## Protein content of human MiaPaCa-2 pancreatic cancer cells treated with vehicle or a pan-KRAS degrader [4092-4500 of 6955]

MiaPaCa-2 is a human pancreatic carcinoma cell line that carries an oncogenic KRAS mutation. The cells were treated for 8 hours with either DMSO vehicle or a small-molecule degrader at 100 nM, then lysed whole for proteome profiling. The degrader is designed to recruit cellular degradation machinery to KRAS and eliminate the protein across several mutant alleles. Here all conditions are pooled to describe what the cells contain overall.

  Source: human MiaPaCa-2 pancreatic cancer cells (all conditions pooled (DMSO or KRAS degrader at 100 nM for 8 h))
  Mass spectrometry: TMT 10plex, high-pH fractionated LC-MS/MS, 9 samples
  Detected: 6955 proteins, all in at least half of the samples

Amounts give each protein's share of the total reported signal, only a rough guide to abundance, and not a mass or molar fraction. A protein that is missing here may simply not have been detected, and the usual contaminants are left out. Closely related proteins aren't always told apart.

Ubiquitin-conjugating enzyme E2 A (UBE2A): 44 ppm; BTB/POZ domain-containing protein KCTD9 (KCTD9): 44 ppm; NADH dehydrogenase [ubiquinone] 1 beta subcomplex subunit 7 (NDUFB7): 44 ppm; Malonyl-CoA decarboxylase, mitochondrial (MLYCD): 44 ppm; Endoplasmic reticulum-Golgi intermediate compartment protein 2 (ERGIC2): 44 ppm; Tyrosine-protein kinase ABL1 (ABL1): 44 ppm; Ribosomal RNA-processing protein 8 (RRP8): 44 ppm; Exosome complex component RRP41 (EXOSC4): 44 ppm; Eukaryotic peptide chain release factor GTP-binding subunit ERF3B (GSPT2): 44 ppm; Probable tRNA(His) guanylyltransferase (THG1L): 44 ppm; Glutaminyl-peptide cyclotransferase-like protein (QPCTL): 44 ppm; Caspase-1 (CASP1): 44 ppm.
Adenosylhomocysteinase 3 (AHCYL2): 44 ppm; F-box only protein 2 (FBXO2): 44 ppm; NTF2-related export protein 1 (NXT1): 44 ppm; Histone-lysine N-methyltransferase SETD1A (SETD1A): 44 ppm; Centriole and centriolar satellite protein OFD1 (OFD1): 44 ppm; Sialate O-acetylesterase (SIAE): 44 ppm; RalBP1-associated Eps domain-containing protein 1 (REPS1): 44 ppm; Mitochondrial fission 1 protein (FIS1): 44 ppm; Iron-sulfur cluster assembly 2 homolog, mitochondrial (ISCA2): 44 ppm; Protein HGH1 homolog (HGH1): 44 ppm; F-box only protein 3 (FBXO3): 44 ppm; 6-phosphofructo-2-kinase/fructose-2,6-bisphosphatase 2 (PFKFB2): 44 ppm.
Hydroxyacylglutathione hydrolase, mitochondrial (HAGH): 44 ppm; Myotubularin (MTM1): 44 ppm; Securin (PTTG1/PTTG2/PTTG3P): 44 ppm; mRNA export factor GLE1 (GLE1): 44 ppm; Threonylcarbamoyl-AMP synthase (YRDC): 44 ppm; Riboflavin kinase (RFK): 44 ppm; Membrane-associated phosphatidylinositol transfer protein 1 (PITPNM1): 44 ppm; Anoctamin-6 (ANO6): 44 ppm; Arginine/serine-rich coiled-coil protein 2 (RSRC2): 43 ppm; Zinc finger protein 512B (ZNF512B): 43 ppm; [Pyruvate dehydrogenase (acetyl-transferring)] kinase isozyme 3, mitochondrial (PDK3): 43 ppm; Maleylacetoacetate isomerase (GSTZ1): 43 ppm.
Tubulin beta-2B chain (TUBB2B): 43 ppm; Esterase OVCA2 (OVCA2): 43 ppm; Putative RNA polymerase II subunit B1 CTD phosphatase RPAP2 (RPAP2): 43 ppm; Anoctamin-10 (ANO10): 43 ppm; MIF4G domain-containing protein (MIF4GD): 43 ppm; Thioredoxin-like protein 4A (TXNL4A): 43 ppm; Ras-related protein Rab-3D (RAB3D): 43 ppm; Tetratricopeptide repeat protein 33 (TTC33): 43 ppm; Cytochrome P450 27C1 (CYP27C1): 43 ppm; 3-oxoacyl-[acyl-carrier-protein] synthase, mitochondrial (OXSM): 43 ppm; DNA-binding protein REPIN1 (REPIN1): 43 ppm; Ribosomal protein S6 kinase alpha-5 (RPS6KA5): 43 ppm.
Integrator complex subunit 2 (INTS2): 43 ppm; Deoxyguanosine kinase, mitochondrial (DGUOK): 43 ppm; Acyl-CoA:lysophosphatidylglycerol acyltransferase 1 (LPGAT1): 43 ppm; Anaphase-promoting complex subunit 4 (ANAPC4): 43 ppm; VWFA and cache domain-containing protein 1 (CACHD1): 43 ppm; Centrosomal protein of 85 kDa (CEP85): 43 ppm; Transforming growth factor-beta receptor-associated protein 1 (TGFBRAP1): 43 ppm; GATOR2 complex protein WDR59 (WDR59): 43 ppm; Centrosomal protein of 97 kDa (CEP97): 43 ppm; Bifunctional polynucleotide phosphatase/kinase (PNKP): 43 ppm; Arf-GAP with SH3 domain, ANK repeat and PH domain-containing protein 1 (ASAP1): 43 ppm; N-acetylgalactosamine-6-sulfatase (GALNS): 43 ppm.
WD repeat and coiled-coil-containing protein (WDCP): 43 ppm; Protein JTB (JTB): 43 ppm; Histone-lysine N-methyltransferase 2B (KMT2B): 43 ppm; E3 ubiquitin-protein ligase XIAP (XIAP): 43 ppm; Vesicle transport protein SEC20 (BNIP1): 43 ppm; Toll-interacting protein (TOLLIP): 42 ppm; DNA-directed RNA polymerase III subunit RPC3 (POLR3C): 42 ppm; E3 ubiquitin-protein ligase MIB1 (MIB1): 42 ppm; GDP-fucose protein O-fucosyltransferase 2 (POFUT2): 42 ppm; Putative hydroxypyruvate isomerase (HYI): 42 ppm; TNF receptor-associated factor 2 (TRAF2): 42 ppm; Exopolyphosphatase PRUNE1 (PRUNE1): 42 ppm.
Claudin-11 (CLDN11): 42 ppm; Phospholipid phosphatase 1 (PLPP1): 42 ppm; ATPase MORC2 (MORC2): 42 ppm; Ragulator complex protein LAMTOR1 (LAMTOR1): 42 ppm; Lethal(2) giant larvae protein homolog 1 (LLGL1): 42 ppm; Dimethyladenosine transferase 1, mitochondrial (TFB1M): 42 ppm; Alsin (ALS2): 42 ppm; Probable E3 ubiquitin-protein ligase HERC1 (HERC1): 42 ppm; CDK2-associated and cullin domain-containing protein 1 (CACUL1): 42 ppm; COP9 signalosome complex subunit 8 (COPS8): 42 ppm; BTB/POZ domain-containing protein KCTD18 (KCTD18): 42 ppm; Mannose-1-phosphate guanylyltransferase regulatory subunit alpha (GMPPA): 42 ppm.
AFG1-like ATPase (AFG1L): 42 ppm; BPTF-associated chromatin complex component 1 (BACC1): 42 ppm; Pre-mRNA-splicing factor SYF2 (SYF2): 42 ppm; NADH dehydrogenase [ubiquinone] 1 beta subcomplex subunit 4 (NDUFB4): 42 ppm; Tyrosyl-DNA phosphodiesterase 2 (TDP2): 42 ppm; Endoglin (ENG): 42 ppm; Putative RNA-binding protein 15B (RBM15B): 42 ppm; Polyhomeotic-like protein 2 (PHC2): 42 ppm; Cytochrome c oxidase subunit 7C, mitochondrial (COX7C): 42 ppm; Tudor-interacting repair regulator protein (NUDT16L1): 42 ppm; Ubiquinone biosynthesis monooxygenase COQ6, mitochondrial (COQ6): 42 ppm; Neurobeachin (NBEA): 42 ppm.
Thioredoxin-related transmembrane protein 4 (TMX4): 42 ppm; Polyamine-modulated factor 1 (PMF1): 42 ppm; Dolichyl-diphosphooligosaccharide--protein glycosyltransferase subunit DAD1 (DAD1): 42 ppm; Integrator complex subunit 4 (INTS4): 42 ppm; Cell cycle control protein 50A (TMEM30A): 42 ppm; Protein DPCD (DPCD): 42 ppm; Outer kinetochore KNL1 complex subunit ZWINT (ZWINT): 42 ppm; Ankyrin repeat domain-containing protein 11 (ANKRD11): 42 ppm; Nucleotidyltransferase MB21D2 (MB21D2): 42 ppm; Asparaginyl-tRNA synthetase (NARS2): 42 ppm; SLC35A4 upstream open reading frame protein (SLC35A4): 42 ppm; Translocon-associated protein subunit gamma (SSR3): 42 ppm.
MICOS complex subunit MIC26 (APOO): 42 ppm; Programmed cell death protein 2-like (PDCD2L): 42 ppm; rRNA N(6)-adenosine-methyltransferase METTL5 (METTL5): 42 ppm; Mitochondrial Rho GTPase 2 (RHOT2): 42 ppm; Acyl-CoA-binding domain-containing protein 7 (ACBD7): 42 ppm; Probable RNA-binding protein EIF1AD (EIF1AD): 42 ppm; Legumain (LGMN): 42 ppm; Nuclear factor NF-kappa-B p100 subunit (NFKB2): 42 ppm; Dr1-associated corepressor (DRAP1): 42 ppm; Agrin (AGRN): 42 ppm; Coiled-coil domain-containing protein 7 (CCDC7): 41 ppm; Cell division cycle-associated protein 7 (CDCA7): 41 ppm.
DNA-directed RNA polymerase I subunit RPA43 (POLR1F): 41 ppm; Tubby-related protein 3 (TULP3): 41 ppm; Plasma alpha-L-fucosidase (FUCA2): 41 ppm; Wolframin (WFS1): 41 ppm; ADP-ribosylhydrolase ARH3 (ADPRS): 41 ppm; Retinol dehydrogenase 13 (RDH13): 41 ppm; Origin recognition complex subunit 1 (ORC1): 41 ppm; Disks large-associated protein 4 (DLGAP4): 41 ppm; DNA replication complex GINS protein PSF2 (GINS2): 41 ppm; Cyclin-dependent kinase 6 (CDK6): 41 ppm; tRNA-specific adenosine deaminase 1 (ADAT1): 41 ppm; Signal peptidase complex subunit 1 (SPCS1): 41 ppm.
Caspase-2 (CASP2): 41 ppm; NK-tumor recognition protein (NKTR): 41 ppm; MAGUK p55 subfamily member 2 (MPP2): 41 ppm; FUN14 domain-containing protein 2 (FUNDC2): 41 ppm; ETS-related transcription factor Elf-2 (ELF2): 41 ppm; Protein ILRUN (ILRUN): 41 ppm; Cytochrome c oxidase assembly factor 1 homolog (COA1): 41 ppm; Gem-associated protein 2 (GEMIN2): 41 ppm; Rab proteins geranylgeranyltransferase component A 1 (CHM): 41 ppm; RNA guanine-N7 methyltransferase activating subunit (RAMAC): 41 ppm; Na(+)/H(+) exchange regulatory cofactor NHE-RF2 (NHERF2): 41 ppm; Thioredoxin-related transmembrane protein 2 (TMX2): 41 ppm.
Protein O-glucosyltransferase 2 (POGLUT2): 41 ppm; Ubiquinol-cytochrome c reductase complex assembly factor 2 (UQCC2): 41 ppm; G2/mitotic-specific cyclin-B2 (CCNB2): 41 ppm; Enoyl-[acyl-carrier-protein] reductase, mitochondrial (MECR): 41 ppm; DnaJ homolog subfamily C member 17 (DNAJC17): 41 ppm; Iron-responsive element-binding protein 2 (IREB2): 41 ppm; Ketosamine-3-kinase (FN3KRP): 41 ppm; Synaptojanin-2 (SYNJ2): 41 ppm; Protein ITPRID2 (ITPRID2): 41 ppm; Metastasis-associated protein MTA3 (MTA3): 41 ppm; SKA complex subunit 1 (SKA1): 41 ppm; Ubiquitin-conjugating enzyme E2 R1 (CDC34): 41 ppm.
Programmed cell death protein 2 (PDCD2): 41 ppm; NmrA-like family domain-containing protein 1 (NMRAL1): 41 ppm; UPF0489 protein C5orf22 (C5orf22): 41 ppm; CDGSH iron-sulfur domain-containing protein 1 (CISD1): 41 ppm; Protein SAAL1 (SAAL1): 41 ppm; 12S rRNA N(4)-cytidine methyltransferase METTL15 (METTL15): 41 ppm; Phytanoyl-CoA dioxygenase, peroxisomal (PHYH): 41 ppm; Uncharacterized protein C19orf47 (C19orf47): 41 ppm; Keratinocyte-associated transmembrane protein 2 (KCT2): 40 ppm; tRNA N(3)-cytidine methyltransferase METTL8, mitochondrial (METTL8): 40 ppm; Zinc finger protein 460 (ZNF460): 40 ppm; YY1-associated protein 1 (YY1AP1): 40 ppm.
UV excision repair protein RAD23 homolog A (RAD23A): 40 ppm; ER membrane protein complex subunit 2 (EMC2): 40 ppm; U3 small nucleolar ribonucleoprotein protein IMP4 (IMP4): 40 ppm; Acyl-coenzyme A thioesterase 8 (ACOT8): 40 ppm; Pleckstrin homology-like domain family A member 1 (PHLDA1): 40 ppm; Histone deacetylase 3 (HDAC3): 40 ppm; Zinc finger protein 277 (ZNF277): 40 ppm; EH domain-binding protein 1-like protein 1 (EHBP1L1): 40 ppm; Calcium load-activated calcium channel (TMCO1): 40 ppm; Metallothionein-1F (MT1F): 40 ppm; ATP-binding cassette sub-family C member 2 (ABCC2): 40 ppm; Lysophospholipase-like protein 1 (LYPLAL1): 40 ppm.
E3 ubiquitin-protein ligase MGRN1 (MGRN1): 40 ppm; Interferon-related developmental regulator 2 (IFRD2): 40 ppm; AP-5 complex subunit zeta-1 (AP5Z1): 40 ppm; SWI/SNF-related matrix-associated actin-dependent regulator of chromatin subfamily A-like protein 1 (SMARCAL1): 40 ppm; Ubiquitin carboxyl-terminal hydrolase BAP1 (BAP1): 40 ppm; Syndetin (VPS50): 40 ppm; Rho guanine nucleotide exchange factor 40 (ARHGEF40): 40 ppm; Stromal interaction molecule 1 (STIM1): 40 ppm; PDZ and LIM domain protein 3 (PDLIM3): 40 ppm; Apoptotic protease-activating factor 1 (APAF1): 40 ppm; CWF19-like protein 2 (CWF19L2): 40 ppm; Mitochondrial transcription rescue factor 1 (MTRES1): 40 ppm.
YEATS domain-containing protein 4 (YEATS4): 40 ppm; Zinc finger and BTB domain-containing protein 21 (ZBTB21): 40 ppm; Centromere protein U (CENPU): 40 ppm; CD320 antigen (CD320): 40 ppm; Solute carrier family 2, facilitated glucose transporter member 1 (SLC2A1): 40 ppm; Solute carrier family 35 member F6 (SLC35F6): 40 ppm; Ribonuclease H2 subunit C (RNASEH2C): 40 ppm; Phosphatidylinositol 4-phosphate 5-kinase type-1 alpha (PIP5K1A): 40 ppm; 2'-5'-oligoadenylate synthase 3 (OAS3): 40 ppm; Centromere protein H (CENPH): 40 ppm; Transcription factor E2-alpha (TCF3): 40 ppm; Heat shock-related 70 kDa protein 2 (HSPA2): 40 ppm.
Vitamin K epoxide reductase complex subunit 1-like protein 1 (VKORC1L1): 40 ppm; AT-rich interactive domain-containing protein 2 (ARID2): 40 ppm; Dynactin subunit 5 (DCTN5): 40 ppm; Maternal embryonic leucine zipper kinase (MELK): 40 ppm; Ral GTPase-activating protein subunit alpha-1 (RALGAPA1): 40 ppm; Serine/threonine-protein kinase PAK 1 (PAK1): 39 ppm; Leucine-rich repeat and calponin homology domain-containing protein 4 (LRCH4): 39 ppm; Vesicle transport protein GOT1B (GOLT1B): 39 ppm; TBC1 domain family member 2A (TBC1D2): 39 ppm; Endoplasmic reticulum lectin 1 (ERLEC1): 39 ppm; DNA polymerase subunit gamma-1 (POLG): 39 ppm; Serine protease HTRA1 (HTRA1): 39 ppm.
NGFI-A-binding protein 1 (NAB1): 39 ppm; Zinc finger MYND domain-containing protein 11 (ZMYND11): 39 ppm; Protein lin-7 homolog C (LIN7C/LIN7A): 39 ppm; Uncharacterized protein C1orf198 (C1orf198): 39 ppm; Kelch-like protein 42 (KLHL42): 39 ppm; Vesicle-associated membrane protein 5 (VAMP5): 39 ppm; Antigen peptide transporter 1 (TAP1): 39 ppm; Vesicle transport protein USE1 (USE1): 39 ppm; 5'-AMP-activated protein kinase subunit beta-1 (PRKAB1): 39 ppm; E3 ubiquitin-protein ligase RNF31 (RNF31): 39 ppm; Nuclear factor of activated T-cells, cytoplasmic 3 (NFATC3): 39 ppm; Protein THEM6 (THEM6): 39 ppm.
E3 ubiquitin-protein ligase RAD18 (RAD18): 39 ppm; Gem-associated protein 6 (GEMIN6): 39 ppm; ERI1 exoribonuclease 3 (ERI3): 39 ppm; Protein FAM210A (FAM210A): 39 ppm; Sorting nexin-14 (SNX14): 39 ppm; Nucleolus and neural progenitor protein (NEPRO): 39 ppm; tRNA (guanine-N(7)-)-methyltransferase (METTL1): 39 ppm; DNA-directed RNA polymerases I and III subunit RPAC2 (POLR1D): 39 ppm; Pre-mRNA-splicing factor CWC25 homolog (CWC25): 39 ppm; WD repeat-containing protein 13 (WDR13): 39 ppm; ADP/ATP translocase 1 (SLC25A4): 39 ppm; E3 ubiquitin-protein ligase RNF181 (RNF181): 39 ppm.
Deaminated glutathione amidase (NIT1): 39 ppm; ATP synthase mitochondrial F1 complex assembly factor 1 (ATPAF1): 39 ppm; NADPH-dependent 3-demethoxyubiquinone 3-hydroxylase, mitochondrial (COQ7): 39 ppm; Ankyrin repeat domain-containing protein 39 (ANKRD39): 39 ppm; Ras GTPase-activating protein 2 (RASA2): 39 ppm; Stathmin-3 (STMN3): 39 ppm; F-box only protein 22 (FBXO22): 39 ppm; Dynein light chain 2, cytoplasmic (DYNLL2): 39 ppm; Man(5)GlcNAc(2)-PP-dolichol translocation protein RFT1 (RFT1): 39 ppm; Smad nuclear-interacting protein 1 (SNIP1): 39 ppm; Protein phosphatase 1 regulatory subunit 14B (PPP1R14B): 39 ppm; Transcription termination factor 3, mitochondrial (MTERF3): 39 ppm.
Cysteine protease ATG4C (ATG4C): 39 ppm; Protein lin-9 homolog (LIN9): 39 ppm; N-alpha-acetyltransferase 30 (NAA30): 38 ppm; Low molecular weight phosphotyrosine protein phosphatase (ACP1): 38 ppm; 5'-nucleotidase domain-containing protein 3 (NT5DC3): 38 ppm; Calcium uniporter regulatory subunit MCUb, mitochondrial (MCUB): 38 ppm; Cysteine and histidine-rich protein 1 (CYHR1): 38 ppm; CUB domain-containing protein 1 (CDCP1): 38 ppm; Coiled-coil domain-containing protein 9 (CCDC9): 38 ppm; Ubiquitin-like protein 4A (UBL4A): 38 ppm; Spindlin-1 (SPIN1): 38 ppm; Neurobeachin-like protein 2 (NBEAL2): 38 ppm.
Trafficking protein particle complex subunit 2-like protein (TRAPPC2L): 38 ppm; Transcriptional repressor NF-X1 (NFX1): 38 ppm; FIGNL1-interacting regulator of recombination and mitosis (FIRRM): 38 ppm; Zinc finger CCHC domain-containing protein 3 (ZCCHC3): 38 ppm; AP-4 complex subunit epsilon-1 (AP4E1): 38 ppm; Starch-binding domain-containing protein 1 (STBD1): 38 ppm; SNARE-associated protein Snapin (SNAPIN): 38 ppm; Calcineurin subunit B type 1 (PPP3R1): 38 ppm; E3 ubiquitin-protein ligase RING2 (RNF2): 38 ppm; Ribokinase (RBKS): 38 ppm; Retinoid-inducible serine carboxypeptidase (SCPEP1): 38 ppm; Transcription initiation factor TFIID subunit 5 (TAF5): 38 ppm.
Renin receptor (ATP6AP2): 38 ppm; Large ribosomal subunit protein mL54 (MRPL54): 38 ppm; Ankyrin repeat and IBR domain-containing protein 1 (ANKIB1): 38 ppm; Golgi SNAP receptor complex member 1 (GOSR1): 38 ppm; Alpha-ketoglutarate-dependent dioxygenase alkB homolog 4 (ALKBH4): 38 ppm; RNA polymerase II-associated protein 1 (RPAP1): 38 ppm; Huntingtin-interacting protein 1-related protein (HIP1R): 38 ppm; Ski oncogene (SKI): 38 ppm; MOB kinase activator 3A (MOB3A): 38 ppm; ATP synthase F(1) complex subunit delta, mitochondrial (ATP5F1D): 38 ppm; Valine--tRNA ligase, mitochondrial (VARS2): 38 ppm; E3 ubiquitin-protein ligase RNF113A (RNF113A): 38 ppm.
Multivesicular body subunit 12A (MVB12A): 38 ppm; Dehydrogenase/reductase SDR family member 2, mitochondrial (DHRS2): 38 ppm; DNA-binding protein RFX5 (RFX5): 38 ppm; Peroxisomal trans-2-enoyl-CoA reductase (PECR): 38 ppm; WD repeat-containing protein 89 (WDR89): 38 ppm; Syntaxin-8 (STX8): 38 ppm; Transcription elongation factor SPT4 (SUPT4H1): 38 ppm; Succinate dehydrogenase assembly factor 3, mitochondrial (SDHAF3): 38 ppm; Secernin-1 (SCRN1): 38 ppm; Phosphatidylinositol-3,5-bisphosphate 3-phosphatase MTMR14 (MTMR14): 38 ppm; IQ motif and SEC7 domain-containing protein 1 (IQSEC1): 38 ppm; Catenin beta-1 (CTNNB1): 38 ppm.
ATP synthase mitochondrial F1 complex assembly factor 2 (ATPAF2): 37 ppm; V-type proton ATPase subunit D (ATP6V1D): 37 ppm; Ectopic P granules protein 5 homolog (EPG5): 37 ppm; cAMP-regulated phosphoprotein 19 (ARPP19): 37 ppm; BRCA1-associated protein (BRAP): 37 ppm; UPF0488 protein C8orf33 (C8orf33): 37 ppm; WD repeat-containing protein 47 (WDR47): 37 ppm; Cyclin-dependent kinases regulatory subunit 1 (CKS1B): 37 ppm; Neurogenic locus notch homolog protein 1 (NOTCH1): 37 ppm; Homer protein homolog 3 (HOMER3): 37 ppm; UBX domain-containing protein 6 (UBXN6): 37 ppm; Rab GTPase-activating protein 1-like (RABGAP1L): 37 ppm.
Tetratricopeptide repeat protein 9C (TTC9C): 37 ppm; Serine/threonine-protein phosphatase 6 regulatory subunit 2 (PPP6R2): 37 ppm; 5'-AMP-activated protein kinase subunit gamma-2 (PRKAG2): 37 ppm; Mitochondrial ubiquitin ligase activator of NFKB 1 (MUL1): 37 ppm; Cullin-9 (CUL9): 37 ppm; Protein GPR107 (GPR107): 37 ppm; Mitochondrial import inner membrane translocase subunit Tim21 (TIMM21): 37 ppm; F-box DNA helicase 1 (FBH1): 37 ppm; Lysine-specific demethylase 5C (KDM5C): 37 ppm; Ligand-dependent corepressor (LCOR): 37 ppm; Myosin light chain 6B (MYL6B): 37 ppm; Carnosine N-methyltransferase (CARNMT1): 37 ppm.
Peptidyl-tRNA hydrolase 2, mitochondrial (PTRH2): 37 ppm; cAMP-dependent protein kinase type I-beta regulatory subunit (PRKAR1B): 37 ppm; E3 ubiquitin-protein ligase RFWD3 (RFWD3): 37 ppm; Mechanosensitive cation channel TMEM63B (TMEM63B): 37 ppm; Bromodomain-containing protein 1 (BRD1): 37 ppm; WASH complex subunit 2C (WASHC2C): 37 ppm; Little elongation complex subunit 1 (ICE1): 37 ppm; Barrier-to-autointegration factor (BANF1): 37 ppm; Cell division control protein 45 homolog (CDC45): 37 ppm; DNA topoisomerase 3-beta-1 (TOP3B): 37 ppm; Synaptogyrin-2 (SYNGR2): 37 ppm; BTB/POZ domain-containing protein 2 (BTBD2): 37 ppm.
GPI ethanolamine phosphate transferase 2, catalytic subunit (PIGG): 37 ppm; Ribosomal RNA-processing protein 7 homolog A (RRP7A): 37 ppm; 2-aminoethanethiol dioxygenase (ADO): 37 ppm; Tumor necrosis factor receptor superfamily member 6B (TNFRSF6B): 37 ppm; Breast cancer metastasis-suppressor 1-like protein (BRMS1L): 37 ppm; Mediator of RNA polymerase II transcription subunit 8 (MED8): 37 ppm; General transcription factor IIH subunit 2-like protein (GTF2H2C/GTF2H2): 37 ppm; Phosphorylase b kinase gamma catalytic chain, liver/testis isoform (PHKG2): 37 ppm; Golgin subfamily A member 7 (GOLGA7): 37 ppm; Nuclear receptor coactivator 4 (NCOA4): 36 ppm; BET1 homolog (BET1): 36 ppm; Protein farnesyltransferase subunit beta (FNTB): 36 ppm.
Large ribosomal subunit protein uL10m (MRPL10): 36 ppm; Homer protein homolog 1 (HOMER1): 36 ppm; Armadillo-like helical domain-containing protein 3 (ARMH3): 36 ppm; Transgelin (TAGLN): 36 ppm; NADH dehydrogenase [ubiquinone] 1 subunit C2 (NDUFC2/NDUFC2-KCTD14): 36 ppm; Protein kintoun (DNAAF2): 36 ppm; Pterin-4-alpha-carbinolamine dehydratase 2 (PCBD2): 36 ppm; E3 ubiquitin-protein ligase TRIM11 (TRIM11): 36 ppm; Cytochrome c oxidase subunit 7A2, mitochondrial (COX7A2): 36 ppm; Triacylglycerol hydrolase DDHD2 (DDHD2): 36 ppm; Protein sprouty homolog 1 (SPRY1): 36 ppm; NLR family member X1 (NLRX1): 36 ppm.
Intraflagellar transport protein 81 homolog (IFT81): 36 ppm; Ribonuclease P protein subunit p29 (POP4): 36 ppm; Fizzy-related protein homolog (FZR1): 36 ppm; DNA ligase 4 (LIG4): 36 ppm; Sortilin (SORT1): 36 ppm; Signal-induced proliferation-associated 1-like protein 3 (SIPA1L3): 36 ppm; Xyloside xylosyltransferase 1 (XXYLT1): 36 ppm; Mediator of RNA polymerase II transcription subunit 13 (MED13): 36 ppm; Disintegrin and metalloproteinase domain-containing protein 15 (ADAM15): 36 ppm; Nonsense-mediated mRNA decay factor SMG9 (SMG9): 36 ppm; GRAM domain-containing protein 2B (GRAMD2B): 36 ppm; Translocator protein (TSPO): 36 ppm.
Suppressor of IKBKE 1 (SIKE1): 36 ppm; Protein Smaug homolog 2 (SAMD4B): 36 ppm; Zinc finger protein 281 (ZNF281): 36 ppm; Squalene monooxygenase (SQLE): 36 ppm; MICAL-like protein 1 (MICALL1): 36 ppm; GDP-Man:Man(3)GlcNAc(2)-PP-Dol alpha-1,2-mannosyltransferase (ALG11): 36 ppm; Coiled-coil domain-containing protein 32 (CCDC32): 36 ppm; Cysteine-rich PDZ-binding protein (CRIPT): 36 ppm; Torsin-1B (TOR1B): 36 ppm; UDP-N-acetylhexosamine pyrophosphorylase-like protein 1 (UAP1L1): 36 ppm; Proline-rich AKT1 substrate 1 (AKT1S1): 36 ppm; 6-phosphofructo-2-kinase/fructose-2,6-bisphosphatase 3 (PFKFB3): 36 ppm.
Nicotinamide/nicotinic acid mononucleotide adenylyltransferase 1 (NMNAT1): 36 ppm; Protein DENND6A (DENND6A): 36 ppm; Mitochondrial mRNA pseudouridine synthase RPUSD3 (RPUSD3): 36 ppm; Protein YIF1B (YIF1B): 36 ppm; Protein tyrosine phosphatase type IVA 2 (PTP4A2): 36 ppm; Ubiquitin-ribosomal protein eL40 fusion protein (UBA52): 36 ppm; Transcription termination factor 1 (TTF1): 36 ppm; MAU2 chromatid cohesion factor homolog (MAU2): 36 ppm; ATP-dependent RNA helicase DDX19B (DDX19B): 36 ppm; Small ribosomal subunit protein uS15m (MRPS15): 36 ppm; ATPase family AAA domain-containing protein 2B (ATAD2B): 36 ppm; Mitogen-activated protein kinase 8 (MAPK8): 36 ppm.
Nephrocystin-3 (NPHP3): 36 ppm; F-box only protein 28 (FBXO28): 36 ppm; Protein KTI12 homolog (KTI12): 36 ppm; U6 snRNA-associated Sm-like protein LSm8 (LSM8): 35 ppm; Phosphatidylinositol 5-phosphate 4-kinase type-2 beta (PIP4K2B): 35 ppm; Chronophin (PDXP): 35 ppm; UDP-glucose:glycoprotein glucosyltransferase 2 (UGGT2): 35 ppm; SWI/SNF-related matrix-associated actin-dependent regulator of chromatin subfamily D member 2 (SMARCD2): 35 ppm; DnaJ homolog subfamily C member 5 (DNAJC5): 35 ppm; Ganglioside-induced differentiation-associated protein 1 (GDAP1): 35 ppm; RanBP-type and C3HC4-type zinc finger-containing protein 1 (RBCK1): 35 ppm; Centromere protein C (CENPC): 35 ppm.
Sphingosine-1-phosphate phosphatase 1 (SGPP1): 35 ppm.